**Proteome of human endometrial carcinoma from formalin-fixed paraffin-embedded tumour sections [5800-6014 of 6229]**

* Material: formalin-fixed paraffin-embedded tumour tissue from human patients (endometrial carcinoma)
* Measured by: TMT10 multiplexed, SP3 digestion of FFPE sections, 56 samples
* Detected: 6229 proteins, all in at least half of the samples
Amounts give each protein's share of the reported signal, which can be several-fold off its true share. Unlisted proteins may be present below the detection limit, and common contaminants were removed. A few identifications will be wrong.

* NUDT16 U8 snoRNA-decapping enzyme [8.9 ppm, seen in 32 of 56]
* TMX3 Protein disulfide-isomerase TMX3 [8.9 ppm, seen in 32 of 56]
* UBN1 Ubinuclein-1 [8.9 ppm, seen in 32 of 56]
* LAMC3 Laminin subunit gamma-3 [8.9 ppm, seen in 32 of 56]
* ABCB10 ATP-binding cassette sub-family B member 10, mitochondrial [8.9 ppm, seen in 32 of 56]
* GDAP2 Ganglioside-induced differentiation-associated protein 2 [8.9 ppm, seen in 40 of 56]
* HCK Tyrosine-protein kinase HCK [8.9 ppm, seen in 32 of 56]
* POLK DNA polymerase kappa [8.8 ppm, seen in 40 of 56]
* CARD6 Caspase recruitment domain-containing protein 6 [8.8 ppm, seen in 40 of 56]
* KPNA4 Importin subunit alpha-3 [8.8 ppm, seen in 40 of 56]
* TMED8 Protein TMED8 [8.8 ppm]
* HDAC3 Histone deacetylase 3 [8.8 ppm, seen in 32 of 56]
* TSPAN13 Tetraspanin-13 [8.8 ppm, seen in 48 of 56]
* PTPN13 Tyrosine-protein phosphatase non-receptor type 13 [8.8 ppm, seen in 32 of 56]
* PDSS2 All trans-polyprenyl-diphosphate synthase PDSS2 [8.8 ppm, seen in 48 of 56]
* TMCC1 Transmembrane and coiled-coil domains protein 1 [8.8 ppm, seen in 48 of 56]
* RAF1 RAF proto-oncogene serine/threonine-protein kinase [8.8 ppm, seen in 40 of 56]
* SERPINA6 Corticosteroid-binding globulin [8.8 ppm, seen in 40 of 56]
* DVL1 Segment polarity protein dishevelled homolog DVL-1 [8.7 ppm, seen in 40 of 56]
* TGFB1 Transforming growth factor beta-1 proprotein [8.7 ppm, seen in 32 of 56]
* WDR4 tRNA (guanine-N(7)-)-methyltransferase non-catalytic subunit WDR4 [8.7 ppm, seen in 48 of 56]
* PPBP Platelet basic protein [8.7 ppm]
* PFKFB3 6-phosphofructo-2-kinase/fructose-2,6-bisphosphatase 3 [8.7 ppm, seen in 32 of 56]
* BAG4 BAG family molecular chaperone regulator 4 [8.7 ppm]
* SLC19A1 Reduced folate transporter [8.6 ppm, seen in 40 of 56]
* TRAF4 TNF receptor-associated factor 4 [8.6 ppm, seen in 32 of 56]
* SLC35F6 Solute carrier family 35 member F6 [8.6 ppm, seen in 40 of 56]
* SMARCAD1 SWI/SNF-related matrix-associated actin-dependent regulator of chromatin subfamily A containing DEAD/H box 1 [8.6 ppm, seen in 32 of 56]
* MRPL55 Large ribosomal subunit protein mL55 [8.6 ppm, seen in 48 of 56]
* MXRA7 Matrix-remodeling-associated protein 7 [8.6 ppm, seen in 40 of 56]
* DLGAP5 Disks large-associated protein 5 [8.6 ppm, seen in 32 of 56]
* UVRAG UV radiation resistance-associated gene protein [8.6 ppm, seen in 32 of 56]
* RNF5 E3 ubiquitin-protein ligase RNF5 [8.6 ppm, seen in 32 of 56]
* VPS37C Vacuolar protein sorting-associated protein 37C [8.6 ppm, seen in 40 of 56]
* TUBGCP4 Gamma-tubulin complex component 4 [8.5 ppm, seen in 40 of 56]
* NYAP1 Neuronal tyrosine-phosphorylated phosphoinositide-3-kinase adapter 1 [8.5 ppm, seen in 32 of 56]
* BCL9 B-cell CLL/lymphoma 9 protein [8.5 ppm, seen in 40 of 56]
* PKD2 Polycystin-2 [8.5 ppm, seen in 40 of 56]
* ANKS1B Ankyrin repeat and sterile alpha motif domain-containing protein 1B [8.5 ppm, seen in 32 of 56]
* CEP55 Centrosomal protein of 55 kDa [8.5 ppm, seen in 40 of 56]
* ADGRL2 Adhesion G protein-coupled receptor L2 [8.5 ppm, seen in 40 of 56]
* RPS27L Ribosomal protein eS27-like [8.4 ppm, seen in 32 of 56]
* TRMT11 tRNA (guanine(10)-N(2))-methyltransferase TRMT11 [8.4 ppm, seen in 32 of 56]
* GSDME Gasdermin-E [8.4 ppm, seen in 40 of 56]
* WDR41 WD repeat-containing protein 41 [8.4 ppm, seen in 32 of 56]
* ZMYM3 Zinc finger MYM-type protein 3 [8.4 ppm, seen in 48 of 56]
* CBX6 Chromobox protein homolog 6 [8.4 ppm, seen in 40 of 56]
* NFAT5 Nuclear factor of activated T-cells 5 [8.4 ppm, seen in 40 of 56]
* NCS1 Neuronal calcium sensor 1 [8.4 ppm, seen in 32 of 56]
* BAK1 Bcl-2 homologous antagonist/killer [8.3 ppm, seen in 32 of 56]
* PLXDC2 Plexin domain-containing protein 2 [8.3 ppm, seen in 32 of 56]
* AMOT Angiomotin [8.3 ppm, seen in 40 of 56]
* RHOB Rho-related GTP-binding protein RhoB [8.3 ppm, seen in 32 of 56]
* GALNT12 Polypeptide N-acetylgalactosaminyltransferase 12 [8.3 ppm, seen in 32 of 56]
* IGLV3-19 Immunoglobulin lambda variable 3-19 [8.3 ppm, seen in 32 of 56]
* LMTK2 Serine/threonine-protein kinase LMTK2 [8.3 ppm, seen in 40 of 56]
* ARMC6 Armadillo repeat-containing protein 6 [8.2 ppm, seen in 32 of 56]
* SNRPF Small nuclear ribonucleoprotein F [8.2 ppm, seen in 40 of 56]
* DNAH5 Dynein axonemal heavy chain 5 [8.2 ppm, seen in 32 of 56]
* SHANK3 SH3 and multiple ankyrin repeat domains protein 3 [8.2 ppm, seen in 32 of 56]
* PPP1R3D Protein phosphatase 1 regulatory subunit 3D [8.2 ppm]
* PREPL Prolyl endopeptidase-like [8.2 ppm, seen in 32 of 56]
* NCOA3 Nuclear receptor coactivator 3 [8.2 ppm, seen in 40 of 56]
* PINX1 PIN2/TERF1-interacting telomerase inhibitor 1 [8.2 ppm, seen in 32 of 56]
* RUFY3 Protein RUFY3 [8.2 ppm, seen in 32 of 56]
* HSCB Iron-sulfur cluster co-chaperone protein HscB [8.2 ppm, seen in 32 of 56]
* TRIM32 E3 ubiquitin-protein ligase TRIM32 [8.2 ppm, seen in 48 of 56]
* TYROBP TYRO protein tyrosine kinase-binding protein [8.1 ppm, seen in 48 of 56]
* STK11IP Serine/threonine-protein kinase 11-interacting protein [8.1 ppm, seen in 48 of 56]
* VTCN1 V-set domain-containing T-cell activation inhibitor 1 [8.1 ppm, seen in 32 of 56]
* MTFMT Methionyl-tRNA formyltransferase, mitochondrial [8.1 ppm, seen in 32 of 56]
* KHDRBS3 KH domain-containing, RNA-binding, signal transduction-associated protein 3 [8.1 ppm, seen in 40 of 56]
* CEACAM6 Cell adhesion molecule CEACAM6 [8.1 ppm, seen in 55 of 56]
* RNASE4 Ribonuclease 4 [8 ppm, seen in 40 of 56]
* MFSD6 Major facilitator superfamily domain-containing protein 6 [8 ppm, seen in 40 of 56]
* TMC5 Transmembrane channel-like protein 5 [8 ppm, seen in 32 of 56]
* MCUR1 Mitochondrial calcium uniporter regulator 1 [8 ppm, seen in 32 of 56]
* TMED1 Transmembrane emp24 domain-containing protein 1 [8 ppm, seen in 32 of 56]
* MED30 Mediator of RNA polymerase II transcription subunit 30 [8 ppm, seen in 40 of 56]
* MACROD2 ADP-ribose glycohydrolase MACROD2 [8 ppm, seen in 40 of 56]
* MITF Microphthalmia-associated transcription factor [8 ppm, seen in 32 of 56]
* CNTROB Centrobin [7.9 ppm, seen in 32 of 56]
* EZH2 Histone-lysine N-methyltransferase EZH2 [7.9 ppm, seen in 40 of 56]
* EXOC3L4 Exocyst complex component 3-like protein 4 [7.9 ppm, seen in 40 of 56]
* RGN Regucalcin [7.9 ppm, seen in 40 of 56]
* ADD2 Beta-adducin [7.8 ppm, seen in 32 of 56]
* RRP36 Ribosomal RNA processing protein 36 homolog [7.8 ppm, seen in 32 of 56]
* CCN1 CCN family member 1 [7.8 ppm, seen in 32 of 56]
* MAP4K3 Mitogen-activated protein kinase kinase kinase kinase 3 [7.8 ppm, seen in 40 of 56]
* TECPR1 Tectonin beta-propeller repeat-containing protein 1 [7.8 ppm]
* CEP57 Centrosomal protein of 57 kDa [7.8 ppm, seen in 32 of 56]
* UCK1 Uridine-cytidine kinase 1 [7.8 ppm, seen in 32 of 56]
* ERCC6 DNA excision repair protein ERCC-6 [7.8 ppm, seen in 40 of 56]
* FZD1 Frizzled-1 [7.8 ppm, seen in 40 of 56]
* QTRT2 Queuine tRNA-ribosyltransferase accessory subunit 2 [7.7 ppm, seen in 32 of 56]
* ZNF219 Zinc finger protein 219 [7.7 ppm, seen in 32 of 56]
* FRZB Secreted frizzled-related protein 3 [7.7 ppm, seen in 43 of 56]
* UBE2Q1 Ubiquitin-conjugating enzyme E2 Q1 [7.7 ppm, seen in 32 of 56]
* SECISBP2L Selenocysteine insertion sequence-binding protein 2-like [7.7 ppm, seen in 32 of 56]
* PHKG2 Phosphorylase b kinase gamma catalytic chain, liver/testis isoform [7.7 ppm, seen in 32 of 56]
* MED13L Mediator of RNA polymerase II transcription subunit 13-like [7.7 ppm]
* SLC25A25 Mitochondrial adenyl nucleotide antiporter SLC25A25 [7.7 ppm, seen in 32 of 56]
* PDCD2 Programmed cell death protein 2 [7.6 ppm, seen in 40 of 56]
* PANK1 Pantothenate kinase 1 [7.6 ppm, seen in 32 of 56]
* ACAD10 Acyl-CoA dehydrogenase family member 10 [7.6 ppm, seen in 32 of 56]
* CUEDC1 CUE domain-containing protein 1 [7.6 ppm, seen in 48 of 56]
* TCAF1 TRPM8 channel-associated factor 1 [7.6 ppm, seen in 32 of 56]
* CFAP410 Cilia- and flagella-associated protein 410 [7.6 ppm]
* SNX21 Sorting nexin-21 [7.6 ppm, seen in 32 of 56]
* FUT8 Alpha-(1,6)-fucosyltransferase [7.5 ppm]
* DACH1 Dachshund homolog 1 [7.5 ppm, seen in 48 of 56]
* PROM2 Prominin-2 [7.5 ppm, seen in 32 of 56]
* VASN Vasorin [7.5 ppm, seen in 32 of 56]
* EPC1 Enhancer of polycomb homolog 1 [7.5 ppm, seen in 40 of 56]
* ELMOD2 ELMO domain-containing protein 2 [7.5 ppm, seen in 40 of 56]
* USP40 Ubiquitin carboxyl-terminal hydrolase 40 [7.5 ppm, seen in 40 of 56]
* PIK3CA Phosphatidylinositol 4,5-bisphosphate 3-kinase catalytic subunit alpha isoform [7.4 ppm, seen in 32 of 56]
* NOL4 Nucleolar protein 4 [7.4 ppm, seen in 32 of 56]
* ATP7A Copper-transporting ATPase 1 [7.4 ppm, seen in 48 of 56]
* RPP30 Ribonuclease P protein subunit p30 [7.4 ppm, seen in 40 of 56]
* TM7SF2 Delta(14)-sterol reductase TM7SF2 [7.4 ppm, seen in 32 of 56]
* PRAG1 Inactive tyrosine-protein kinase PRAG1 [7.4 ppm, seen in 32 of 56]
* CTU2 Cytoplasmic tRNA 2-thiolation protein 2 [7.4 ppm, seen in 32 of 56]
* CRYBB1 Beta-crystallin B1 [7.4 ppm, seen in 40 of 56]
* EEPD1 Endonuclease/exonuclease/phosphatase family domain-containing protein 1 [7.4 ppm, seen in 32 of 56]
* PWP1 Periodic tryptophan protein 1 homolog [7.4 ppm, seen in 32 of 56]
* GPS2 G protein pathway suppressor 2 [7.4 ppm, seen in 32 of 56]
* VRK3 Serine/threonine-protein kinase VRK3 [7.3 ppm, seen in 40 of 56]
* C19orf25 UPF0449 protein C19orf25 [7.3 ppm, seen in 40 of 56]
* SLC25A20 Mitochondrial carnitine/acylcarnitine carrier protein [7.3 ppm, seen in 32 of 56]
* STK25 Serine/threonine-protein kinase 25 [7.3 ppm, seen in 32 of 56]
* PCBP4 Poly(rC)-binding protein 4 [7.3 ppm, seen in 32 of 56]
* TRAF3IP2 E3 ubiquitin ligase TRAF3IP2 [7.3 ppm, seen in 40 of 56]
* PDCD2L Programmed cell death protein 2-like [7.2 ppm, seen in 32 of 56]
* ENO3 Beta-enolase [7.2 ppm, seen in 32 of 56]
* EOGT EGF domain-specific O-linked N-acetylglucosamine transferase [7.2 ppm, seen in 32 of 56]
* GLCE D-glucuronyl C5-epimerase [7.2 ppm, seen in 32 of 56]
* AQP1 Aquaporin-1 [7.1 ppm, seen in 40 of 56]
* CRP C-reactive protein [7.1 ppm, seen in 32 of 56]
* MCL1 Induced myeloid leukemia cell differentiation protein Mcl-1 [7.1 ppm, seen in 40 of 56]
* CRBN Protein cereblon [7.1 ppm, seen in 32 of 56]
* PEX5 Peroxisomal targeting signal 1 receptor [7.1 ppm, seen in 40 of 56]
* TWSG1 Twisted gastrulation protein homolog 1 [7.1 ppm, seen in 32 of 56]
* HS2ST1 Heparan sulfate 2-O-sulfotransferase 1 [7.1 ppm, seen in 40 of 56]
* IMP4 U3 small nucleolar ribonucleoprotein protein IMP4 [7.1 ppm, seen in 32 of 56]
* GALNT6 Polypeptide N-acetylgalactosaminyltransferase 6 [7.1 ppm, seen in 32 of 56]
* BCL7C B-cell CLL/lymphoma 7 protein family member C [7 ppm, seen in 32 of 56]
* GUCY1A1 Guanylate cyclase soluble subunit alpha-1 [7 ppm, seen in 40 of 56]
* MAP4K2 Mitogen-activated protein kinase kinase kinase kinase 2 [7 ppm, seen in 32 of 56]
* NOL10 Nucleolar protein 10 [7 ppm, seen in 32 of 56]
* AMPH Amphiphysin [7 ppm, seen in 32 of 56]
* HMOX1 Heme oxygenase 1 [7 ppm, seen in 32 of 56]
* HAPLN1 Hyaluronan and proteoglycan link protein 1 [7 ppm, seen in 40 of 56]
* TFCP2 Alpha-globin transcription factor CP2 [7 ppm, seen in 40 of 56]
* EXPH5 Exophilin-5 [6.9 ppm, seen in 40 of 56]
* PDIA2 Protein disulfide-isomerase A2 [6.9 ppm, seen in 32 of 56]
* ARID4A AT-rich interactive domain-containing protein 4A [6.9 ppm, seen in 32 of 56]
* GPCPD1 Glycerophosphocholine phosphodiesterase GPCPD1 [6.9 ppm, seen in 48 of 56]
* PLEKHG2 Pleckstrin homology domain-containing family G member 2 [6.9 ppm, seen in 32 of 56]
* UBE2T Ubiquitin-conjugating enzyme E2 T [6.9 ppm, seen in 32 of 56]
* NOA1 Nitric oxide-associated protein 1 [6.8 ppm, seen in 32 of 56]
* RBM4B RNA-binding protein 4B [6.8 ppm]
* PIK3AP1 Phosphoinositide 3-kinase adapter protein 1 [6.8 ppm, seen in 48 of 56]
* SNRPD1 Small nuclear ribonucleoprotein Sm D1 [6.8 ppm, seen in 40 of 56]
* RNF25 E3 ubiquitin-protein ligase RNF25 [6.8 ppm, seen in 48 of 56]
* PTP4A1 Protein tyrosine phosphatase type IVA 1 [6.8 ppm, seen in 32 of 56]
* DYRK1A Dual specificity tyrosine-phosphorylation-regulated kinase 1A [6.8 ppm, seen in 32 of 56]
* CST4 Cystatin-S [6.7 ppm, seen in 48 of 56]
* BAZ2B Bromodomain adjacent to zinc finger domain protein 2B [6.7 ppm, seen in 32 of 56]
* ATF7 Cyclic AMP-dependent transcription factor ATF-7 [6.7 ppm, seen in 32 of 56]
* MED29 Mediator of RNA polymerase II transcription subunit 29 [6.7 ppm, seen in 40 of 56]
* ING3 Inhibitor of growth protein 3 [6.7 ppm, seen in 40 of 56]
* NR2C2 Nuclear receptor subfamily 2 group C member 2 [6.7 ppm, seen in 40 of 56]
* HERPUD1 Homocysteine-responsive endoplasmic reticulum-resident ubiquitin-like domain member 1 protein [6.7 ppm, seen in 40 of 56]
* SUFU Suppressor of fused homolog [6.7 ppm, seen in 40 of 56]
* COA4 Cytochrome c oxidase assembly factor 4 homolog, mitochondrial [6.7 ppm, seen in 40 of 56]
* SENP3 Sentrin-specific protease 3 [6.6 ppm]
* USP54 Ubiquitin carboxyl-terminal hydrolase 54 [6.6 ppm, seen in 32 of 56]
* GAS2L1 GAS2-like protein 1 [6.6 ppm, seen in 32 of 56]
* MAD2L1 Mitotic spindle assembly checkpoint protein MAD2A [6.6 ppm, seen in 32 of 56]
* TMEM192 Transmembrane protein 192 [6.6 ppm, seen in 32 of 56]
* C11orf52 Uncharacterized protein C11orf52 [6.6 ppm]
* MPZL2 Myelin protein zero-like protein 2 [6.6 ppm, seen in 40 of 56]
* B3GALT6 Beta-1,3-galactosyltransferase 6 [6.6 ppm, seen in 40 of 56]
* RTN3 Reticulon-3 [6.6 ppm, seen in 32 of 56]
* PRR9 Proline-rich protein 9 [6.6 ppm, seen in 40 of 56]
* PPP2R1B Serine/threonine-protein phosphatase 2A 65 kDa regulatory subunit A beta isoform [6.6 ppm, seen in 32 of 56]
* VKORC1L1 Vitamin K epoxide reductase complex subunit 1-like protein 1 [6.6 ppm, seen in 32 of 56]
* GFER FAD-linked sulfhydryl oxidase ALR [6.5 ppm, seen in 40 of 56]
* SLC9A9 Sodium/hydrogen exchanger 9 [6.5 ppm, seen in 32 of 56]
* GPATCH11 G patch domain-containing protein 11 [6.5 ppm, seen in 32 of 56]
* CACNA1A Voltage-dependent P/Q-type calcium channel subunit alpha-1A [6.5 ppm, seen in 31 of 56]
* TCF12 Transcription factor 12 [6.5 ppm, seen in 32 of 56]
* IPO13 Importin-13 [6.5 ppm, seen in 40 of 56]
* MTNAP1 Mitochondrial nucleoid-associated protein 1 [6.4 ppm, seen in 40 of 56]
* KNTC1 Kinetochore-associated protein 1 [6.4 ppm, seen in 40 of 56]
* OSGEPL1 tRNA N6-adenosine threonylcarbamoyltransferase, mitochondrial [6.4 ppm, seen in 32 of 56]
* TNIP1 TNFAIP3-interacting protein 1 [6.4 ppm, seen in 32 of 56]
* MRPS25 Small ribosomal subunit protein mS25 [6.4 ppm, seen in 32 of 56]
* C18orf21 UPF0711 protein C18orf21 [6.4 ppm, seen in 32 of 56]
* ATP5MJ ATP synthase F(0) complex subunit j, mitochondrial [6.4 ppm, seen in 32 of 56]
* POU2F1 POU domain, class 2, transcription factor 1 [6.4 ppm, seen in 40 of 56]
* POMGNT2 Protein O-linked-mannose beta-1,4-N-acetylglucosaminyltransferase 2 [6.3 ppm, seen in 32 of 56]
* EDRF1 Erythroid differentiation-related factor 1 [6.3 ppm, seen in 40 of 56]
* TMSB4Y Thymosin beta-4, Y-chromosomal [6.3 ppm, seen in 32 of 56]
* ECHDC3 Enoyl-CoA hydratase domain-containing protein 3, mitochondrial [6.3 ppm, seen in 47 of 56]
* ZSCAN32 Zinc finger and SCAN domain-containing protein 32 [6.3 ppm, seen in 32 of 56]
* ARL15 ADP-ribosylation factor-like protein 15 [6.3 ppm]
* AP3S2 AP-3 complex subunit sigma-2 [6.3 ppm, seen in 40 of 56]
* HIC1 Hypermethylated in cancer 1 protein [6.3 ppm, seen in 32 of 56]
* SP4 Transcription factor Sp4 [6.3 ppm, seen in 40 of 56]
* TLK1 Serine/threonine-protein kinase tousled-like 1 [6.2 ppm, seen in 32 of 56]
* ORC5 Origin recognition complex subunit 5 [6.2 ppm, seen in 32 of 56]
* TMEM179B Transmembrane protein 179B [6.2 ppm, seen in 32 of 56]
* HMCN2 Hemicentin-2 [6.2 ppm, seen in 32 of 56]